== Proteome of human cerebrospinal fluid from adults with mild cognitive impairment and age-matched controls [1-262 of 525] ==

Cerebrospinal fluid was collected from older adults with mild cognitive impairment, an early stage that often precedes Alzheimer's disease, and from age-matched controls. The samples were digested and analysed directly by shotgun proteomics. They also served as the input for pull-downs with synthetic heparan sulfate oligosaccharides. Here both groups are considered together as one material.

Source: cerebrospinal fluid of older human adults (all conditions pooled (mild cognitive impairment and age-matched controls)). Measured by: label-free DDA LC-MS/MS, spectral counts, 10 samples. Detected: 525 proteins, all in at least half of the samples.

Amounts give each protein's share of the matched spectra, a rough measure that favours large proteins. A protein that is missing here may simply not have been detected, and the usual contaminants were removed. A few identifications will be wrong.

symbol	accession	description	abundance (%)	found in
ALB	P02768	Albumin	18	10/10
TF	P02787	Serotransferrin	4	10/10
SERPINA1	P01009	Alpha-1-antitrypsin	2.3	10/10
PTGDS	P41222	Prostaglandin-H2 D-isomerase	2.3	10/10
C4B	P0C0L5	Complement C4-B	2	10/10
CST3	P01034	Cystatin-C	1.7	10/10
FN1	P02751	Fibronectin	1.6	10/10
TTR	P02766	Transthyretin	1.6	10/10
A2M/PZP	P01023	Alpha-2-macroglobulin	1.5	10/10
APOA1	P02647	Apolipoprotein A-I	1.3	10/10
IGHG1	P01857	Immunoglobulin heavy constant gamma 1	1.1	10/10
CHGB	P05060	Secretogranin-1	1	10/10
APOE	P02649	Apolipoprotein E	0.98	10/10
CLU	P10909	Clusterin	0.94	10/10
CP	P00450	Ceruloplasmin	0.94	10/10
SERPINF1	P36955	Pigment epithelium-derived factor	0.84	10/10
HPX	P02790	Hemopexin	0.82	10/10
GC	P02774	Vitamin D-binding protein	0.74	10/10
AGT	P01019	Angiotensinogen	0.71	10/10
VGF	O15240	Neurosecretory protein VGF	0.67	10/10
SERPINA3	P01011	Alpha-1-antichymotrypsin	0.66	10/10
NRCAM	Q92823	Neuronal cell adhesion molecule	0.65	10/10
APOA4	P06727	Apolipoprotein A-IV	0.65	10/10
ORM1	P02763	Alpha-1-acid glycoprotein 1	0.63	10/10
CNDP1	Q96KN2	Beta-Ala-His dipeptidase	0.63	10/10
CHGA	P10645	Chromogranin-A	0.58	10/10
SPARCL1	Q14515	SPARC-like protein 1	0.58	10/10
APLP1	P51693	Amyloid beta precursor like protein 1	0.58	10/10
CNTN1	Q12860	Contactin-1	0.57	10/10
NCAM1	P13591	Neural cell adhesion molecule 1	0.51	10/10
P0DOX7	P0DOX7	Immunoglobulin kappa light chain	0.51	10/10
CHL1	O00533	Neural cell adhesion molecule L1-like protein	0.51	10/10
SERPINC1	P01008	Antithrombin-III	0.51	10/10
SPP1	P10451	Osteopontin	0.48	10/10
CFB	P00751	Complement factor B	0.47	10/10
ENPP2	Q13822	Autotaxin	0.43	10/10
APP	P05067	Amyloid-beta precursor protein	0.42	10/10
A1BG	P04217	Alpha-1B-glycoprotein	0.4	10/10
HP	P00738	Haptoglobin	0.39	10/10
SCG3	Q8WXD2	Secretogranin-3	0.39	10/10
FGA	P02671	Fibrinogen alpha chain	0.37	10/10
COL6A1	P12109	Collagen alpha-1(VI) chain	0.37	10/10
APOA2	P02652	Apolipoprotein A-II	0.37	10/10
ITIH4	Q14624	Inter-alpha-trypsin inhibitor heavy chain H4	0.37	10/10
B2M	P61769	Beta-2-microglobulin	0.36	10/10
SCG2	P13521	Secretogranin-2	0.36	10/10
SERPING1	P05155	Plasma protease C1 inhibitor	0.36	10/10
AHSG	P02765	Alpha-2-HS-glycoprotein	0.36	10/10
CLSTN1	O94985	Calsyntenin-1	0.35	10/10
PAM	P19021	Peptidyl-glycine alpha-amidating monooxygenase	0.33	10/10
CACNA2D1	P54289	Voltage-dependent calcium channel subunit alpha-2/delta-1	0.33	10/10
IGHA1	P01876	Immunoglobulin heavy constant alpha 1	0.32	10/10
FGG	P02679	Fibrinogen gamma chain	0.31	10/10
HRG	P04196	Histidine-rich glycoprotein	0.3	10/10
C7/FAP	P10643	Complement component C7	0.3	10/10
OGN	P20774	Mimecan	0.3	10/10
CFH	P08603	Complement factor H	0.29	10/10
CNTN2	Q02246	Contactin-2	0.29	10/10
LGALS3BP	Q08380	Galectin-3-binding protein	0.29	10/10
ITIH2	P19823	Inter-alpha-trypsin inhibitor heavy chain H2	0.28	10/10
HBB	P68871	Hemoglobin subunit beta	0.28	7/10
CD93/PCSK1N	Q9NPY3	Complement component C1q receptor	0.28	10/10
CPE	P16870	Carboxypeptidase E	0.28	10/10
CRTAC1	Q9NQ79	Cartilage acidic protein 1	0.27	10/10
DKK3	Q9UBP4	Dickkopf-related protein 3	0.27	10/10
FBLN1	P23142	Fibulin-1	0.26	10/10
FGB	P02675	Fibrinogen beta chain	0.26	10/10
NFASC	O94856	Neurofascin	0.26	10/10
AFM	P43652	Afamin	0.26	10/10
NCAM2/STK31	O15394	Neural cell adhesion molecule 2	0.26	10/10
C1R	P00736	Complement C1r subcomponent	0.26	10/10
AZGP1	P25311	Zinc-alpha-2-glycoprotein	0.25	10/10
C1S	P09871	Complement C1s subcomponent	0.25	10/10
IGLL5/IGLV2-11/IGLV2-8/…	B9A064	Immunoglobulin lambda-like polypeptide 5	0.25	10/10
F5	P12259	Coagulation factor V	0.24	10/10
KLK6	Q92876	Kallikrein-6	0.24	10/10
PGLYRP2	Q96PD5	N-acetylmuramoyl-L-alanine amidase	0.24	10/10
HSPG2	P98160	Basement membrane-specific heparan sulfate proteoglycan core protein	0.24	10/10
CD14	P08571	Monocyte differentiation antigen CD14	0.23	10/10
PEBP1	P30086	Phosphatidylethanolamine-binding protein 1	0.23	10/10
IGHG2	P01859	Immunoglobulin heavy constant gamma 2	0.23	10/10
KNG1	P01042	Kininogen-1	0.23	10/10
VTN	P04004	Vitronectin	0.23	10/10
SERPIND1	P05546	Heparin cofactor 2	0.22	10/10
C9	P02748	Complement component C9	0.22	10/10
APLP2	Q06481	Amyloid beta precursor like protein 2	0.22	10/10
CDH2	P19022	Cadherin-2	0.22	10/10
LUM	P51884	Lumican	0.22	10/10
FAM3C	Q92520	Protein FAM3C	0.22	10/10
IGHG3	P01860	Immunoglobulin heavy constant gamma 3	0.22	10/10
SEMA7A	O75326	Semaphorin-7A	0.22	10/10
MCAM	P43121	Cell surface glycoprotein MUC18	0.22	10/10
NEO1	Q92859	Neogenin	0.22	10/10
IGFBP7	Q16270	Insulin-like growth factor-binding protein 7	0.21	10/10
LRG1	P02750	Leucine-rich alpha-2-glycoprotein	0.21	10/10
NUCB1	Q02818	Nucleobindin-1	0.21	10/10
TPI1	P60174	Triosephosphate isomerase	0.21	10/10
PLTP	P55058	Phospholipid transfer protein	0.21	10/10
BCAN	Q96GW7	Brevican core protein	0.2	10/10
C6	P13671	Complement component C6	0.2	10/10
ALCAM	Q13740	CD166 antigen	0.2	10/10
ALDOA	P04075	Fructose-bisphosphate aldolase A	0.2	10/10
CALR	P27797	Calreticulin	0.2	10/10
PTPRZ1	P23471	Receptor-type tyrosine-protein phosphatase zeta	0.2	10/10
ORM2	P19652	Alpha-1-acid glycoprotein 2	0.2	10/10
HBZ/HBA1	P02008	Hemoglobin subunit zeta	0.2	9/10
CHI3L1	P36222	Chitinase-3-like protein 1	0.19	10/10
SERPINF2	P08697	Alpha-2-antiplasmin	0.19	10/10
SCG5	P05408	Neuroendocrine protein 7B2	0.18	10/10
ECM1	Q16610	Extracellular matrix protein 1	0.18	10/10
GOT1	P17174	Aspartate aminotransferase, cytoplasmic	0.18	10/10
APOD	P05090	Apolipoprotein D	0.17	10/10
CDH13	P55290	Cadherin-13	0.17	10/10
SIRPB1/SIRPA/SIRPG	O00241	Signal-regulatory protein beta-1	0.17	10/10
ITIH1	P19827	Inter-alpha-trypsin inhibitor heavy chain H1	0.17	10/10
NCAN	O14594	Neurocan core protein	0.17	10/10
PLG	P00747	Plasminogen	0.16	10/10
TGFBI	Q15582	Transforming growth factor-beta-induced protein ig-h3	0.16	10/10
NRXN3	Q9HDB5	Neurexin-3-beta	0.16	10/10
PCOLCE	Q15113	Procollagen C-endopeptidase enhancer 1	0.16	10/10
LSAMP	Q13449	Limbic system-associated membrane protein	0.16	10/10
CFI	P05156	Complement factor I	0.16	10/10
C5	P01031	Complement C5	0.16	10/10
NPTXR	O95502	Neuronal pentraxin receptor	0.16	10/10
PENK	P01210	Proenkephalin-A	0.15	10/10
FAT2	Q9NYQ8	Protocadherin Fat 2	0.15	9/10
C2	P06681	Complement C2	0.15	10/10
SERPINA6	P08185	Corticosteroid-binding globulin	0.15	10/10
F2	P00734	Prothrombin	0.15	10/10
MEGF8	Q7Z7M0	Multiple epidermal growth factor-like domains protein 8	0.15	10/10
EPHA4	P54764	Ephrin type-A receptor 4	0.14	10/10
DAG1	Q14118	Dystroglycan 1	0.14	10/10
PTPRS	Q13332	Receptor-type tyrosine-protein phosphatase S	0.14	10/10
L1CAM	P32004	Neural cell adhesion molecule L1	0.14	10/10
CTSB	P07858	Cathepsin B	0.13	10/10
NTM	Q9P121	Neurotrimin	0.13	10/10
FCGBP	Q9Y6R7	IgGFc-binding protein	0.13	10/10
PROS1	P07225	Vitamin K-dependent protein S	0.13	10/10
IGFBP6	P24592	Insulin-like growth factor-binding protein 6	0.13	10/10
LCAT	P04180	Phosphatidylcholine-sterol acyltransferase	0.13	10/10
FSTL4	Q6MZW2	Follistatin-related protein 4	0.13	8/10
EFEMP1	Q12805	EGF-containing fibulin-like extracellular matrix protein 1	0.13	10/10
IGHG4	P01861	Immunoglobulin heavy constant gamma 4	0.13	10/10
POTEF/POTEI/POTEJ/…	A5A3E0	POTE ankyrin domain family member F	0.13	10/10
CADM3	Q8N126	Cell adhesion molecule 3	0.13	10/10
PKM/PKLR	P14618	Pyruvate kinase PKM	0.13	10/10
LDHB	P07195	L-lactate dehydrogenase B chain	0.13	10/10
CGREF1	Q99674	Cell growth regulator with EF hand domain protein 1	0.12	10/10
IGLC6/IGLC2/IGLC3	P0CF74	Immunoglobulin lambda constant 6	0.12	10/10
NELL2	Q99435	Protein kinase C-binding protein NELL2	0.12	10/10
CLEC3B	P05452	Tetranectin	0.12	10/10
NPTX1	Q15818	Neuronal pentraxin-1	0.12	10/10
IGHM	P01871	Immunoglobulin heavy constant mu	0.12	10/10
SERPINA7	P05543	Thyroxine-binding globulin	0.12	10/10
COL18A1	P39060	Collagen alpha-1(XVIII) chain	0.12	9/10
SEZ6L2	Q6UXD5	Seizure 6-like protein 2	0.12	10/10
IGFBP2	P18065	Insulin-like growth factor-binding protein 2	0.12	10/10
SEZ6	Q53EL9	Seizure protein 6 homolog	0.12	10/10
UBB/UBC/RPS27A/…	P0CG47	Polyubiquitin-B	0.12	10/10
HYOU1	Q9Y4L1	Hypoxia up-regulated protein 1	0.11	10/10
ITIH5	Q86UX2	Inter-alpha-trypsin inhibitor heavy chain H5	0.11	10/10
PHLDB3/C16orf89	Q6NSJ2	Pleckstrin homology-like domain family B member 3	0.11	10/10
SERPINI1	Q99574	Neuroserpin	0.11	10/10
C8B	P07358	Complement component C8 beta chain	0.11	10/10
TGOLN2	O43493	Trans-Golgi network integral membrane protein 2	0.11	10/10
IGKV3-20	P01619	Immunoglobulin kappa variable 3-20	0.11	10/10
NRXN1	P58400	Neurexin-1-beta	0.11	10/10
MMP2/MMP7	P08253	72 kDa type IV collagenase	0.11	10/10
IGSF8	Q969P0	Immunoglobulin superfamily member 8	0.11	10/10
SPARC	P09486	SPARC	0.1	10/10
SOD1	P00441	Superoxide dismutase [Cu-Zn]	0.1	10/10
QSOX1	O00391	Sulfhydryl oxidase 1	0.1	10/10
GM2A	P17900	Ganglioside GM2 activator	0.1	10/10
NID1	P14543	Nidogen-1	0.1	10/10
SERPINA4	P29622	Kallistatin	0.1	10/10
SIAE	Q9HAT2	Sialate O-acetylesterase	0.1	10/10
C1QC	P02747	Complement C1q subcomponent subunit C	0.1	10/10
AMBP	P02760	Protein AMBP	0.1	10/10
CTSD	P07339	Cathepsin D	0.099	10/10
ROBO2/ROBO1	Q9HCK4	Roundabout homolog 2	0.098	9/10
ATP6AP1	Q15904	V-type proton ATPase subunit S1	0.098	10/10
OMD	Q99983	Osteomodulin	0.098	10/10
RELN	P78509	Reelin	0.098	9/10
GAPDH	P04406	Glyceraldehyde-3-phosphate dehydrogenase	0.096	10/10
RBP4	P02753	Retinol-binding protein 4	0.096	10/10
RNASET2	O00584	Ribonuclease T2	0.096	10/10
APOH	P02749	Beta-2-glycoprotein 1	0.096	10/10
PCDH1	Q08174	Protocadherin-1	0.094	10/10
SELENOP	P49908	Selenoprotein P	0.094	10/10
SLITRK1	Q96PX8	SLIT and NTRK-like protein 1	0.094	10/10
C4A	P0C0L4	Complement C4-A	0.093	8/10
IGKV2-28/IGKV2D-30/IGKV2D-28	A0A075B6P5	Immunoglobulin kappa variable 2-28	0.093	10/10
TMEM132A	Q24JP5	Transmembrane protein 132A	0.092	9/10
IGKV4-1	P06312	Immunoglobulin kappa variable 4-1	0.092	10/10
PRNP	P04156	Major prion protein	0.091	10/10
APOC3	P02656	Apolipoprotein C-III	0.091	10/10
HSPA5	P11021	Endoplasmic reticulum chaperone BiP	0.091	9/10
ENDOD1	O94919	Endonuclease domain-containing 1 protein	0.09	10/10
CPQ	Q9Y646	Carboxypeptidase Q	0.09	10/10
IL6ST	P40189	Interleukin-6 receptor subunit beta	0.089	10/10
SERPINA5	P05154	Plasma serine protease inhibitor	0.089	10/10
NID2	Q14112	Nidogen-2	0.089	10/10
ISLR	O14498	Immunoglobulin superfamily containing leucine-rich repeat protein	0.088	10/10
BASP1	P80723	Brain acid soluble protein 1	0.087	10/10
PTPRD	P23468	Receptor-type tyrosine-protein phosphatase delta	0.086	9/10
C1QB	P02746	Complement C1q subcomponent subunit B	0.083	10/10
ENO1	P06733	Alpha-enolase	0.082	8/10
SEZ6L	Q9BYH1	Seizure 6-like protein	0.081	10/10
MDH1	P40925	Malate dehydrogenase, cytoplasmic	0.081	10/10
PEBP4	Q96S96	Phosphatidylethanolamine-binding protein 4	0.08	10/10
CUTA	O60888	Protein CutA	0.08	10/10
PTPRN	Q16849	Receptor-type tyrosine-protein phosphatase-like N	0.079	9/10
CDH4	P55283	Cadherin-4	0.079	10/10
CSF1R	P07333	Macrophage colony-stimulating factor 1 receptor	0.077	10/10
PON1	P27169	Serum paraoxonase/arylesterase 1	0.077	10/10
COL6A3	P12111	Collagen alpha-3(VI) chain	0.076	10/10
ALDOC	P09972	Fructose-bisphosphate aldolase C	0.075	10/10
NEGR1	Q7Z3B1	Neuronal growth regulator 1	0.075	10/10
QPCT	Q16769	Glutaminyl-peptide cyclotransferase	0.075	9/10
TXN	P10599	Thioredoxin	0.075	10/10
CDH6/CDH9	P55285	Cadherin-6	0.074	9/10
SOD3	P08294	Extracellular superoxide dismutase [Cu-Zn]	0.074	10/10
CADM4	Q8NFZ8	Cell adhesion molecule 4	0.073	10/10
VCAM1/CENPF	P19320	Vascular cell adhesion protein 1	0.073	10/10
TIMP2	P16035	Metalloproteinase inhibitor 2	0.073	10/10
CCN3	P48745	CCN family member 3	0.072	9/10
CSF1	P09603	Macrophage colony-stimulating factor 1	0.072	9/10
CDH8/CDH24	P55286	Cadherin-8	0.071	10/10
PRKCSH	P14314	Glucosidase 2 subunit beta	0.071	10/10
IGHV7-4-1	A0A0J9YVY3	Immunoglobulin heavy variable 7-4-1	0.071	10/10
PRRT3	Q5FWE3	Proline-rich transmembrane protein 3	0.071	10/10
ADAMTS1	Q9UHI8	A disintegrin and metalloproteinase with thrombospondin motifs 1	0.07	10/10
PLXDC2	Q6UX71	Plexin domain-containing protein 2	0.07	10/10
CFD	P00746	Complement factor D	0.07	9/10
PARK7	Q99497	Parkinson disease protein 7	0.07	10/10
IDS	P22304	Iduronate 2-sulfatase	0.069	10/10
ADAM22	Q9P0K1	Disintegrin and metalloproteinase domain-containing protein 22	0.069	10/10
LYVE1	Q9Y5Y7	Lymphatic vessel endothelial hyaluronic acid receptor 1	0.069	9/10
CALB1/CALB2	P05937	Calbindin	0.069	9/10
LAMP2	P13473	Lysosome-associated membrane glycoprotein 2	0.068	10/10
C8A	P07357	Complement component C8 alpha chain	0.068	10/10
ENO2/ENO3	P09104	Gamma-enolase	0.068	10/10
OMG	P23515	Oligodendrocyte-myelin glycoprotein	0.067	10/10
PTPRN2	Q92932	Receptor-type tyrosine-protein phosphatase N2	0.066	10/10
C4BPA	P04003	C4b-binding protein alpha chain	0.066	10/10
SELENBP1	Q13228	Methanethiol oxidase	0.065	10/10
C1QA	P02745	Complement C1q subcomponent subunit A	0.065	10/10
MFAP4	P55083	Microfibril-associated glycoprotein 4	0.065	9/10
CANT1	Q8WVQ1	Soluble calcium-activated nucleotidase 1	0.065	10/10
ATRN	O75882	Attractin	0.064	10/10
VSTM2A	Q8TAG5	V-set and transmembrane domain-containing protein 2A	0.064	10/10
GRIA4	P48058	Glutamate receptor 4	0.064	9/10
VCAN	P13611	Versican core protein	0.064	9/10
SPOCK1	Q08629	Testican-1	0.063	10/10
HEXB	P07686	Beta-hexosaminidase subunit beta	0.062	10/10
TIMP1	P01033	Metalloproteinase inhibitor 1	0.061	10/10
PTPRG	P23470	Receptor-type tyrosine-protein phosphatase gamma	0.061	9/10
F12	P00748	Coagulation factor XII	0.061	10/10
PAPLN	O95428	Papilin	0.06	9/10
POMGNT1	Q8WZA1	Protein O-linked-mannose beta-1,2-N-acetylglucosaminyltransferase 1	0.06	10/10
COL1A2	P08123	Collagen alpha-2(I) chain	0.06	10/10
MINPP1	Q9UNW1	Multiple inositol polyphosphate phosphatase 1	0.06	10/10

Plasma-derived proteins lead the list: albumin, transferrin, alpha-1-antitrypsin, complement C4 and alpha-2-macroglobulin, as expected since most protein in cerebrospinal fluid comes from blood. Proteins made mainly in the brain and its coverings rank close behind them, including prostaglandin-H2 D-isomerase (beta-trace), cystatin-C and transthyretin, as well as neuronal secretory and adhesion proteins such as secretogranins, chromogranins, VGF, NRCAM, contactin-1 and amyloid-beta precursor protein. The immunoglobulins and most plasma proteins enter from the blood and can be raised by traces of blood from the lumbar puncture. Values are shares of total spectral counts, not absolute amounts.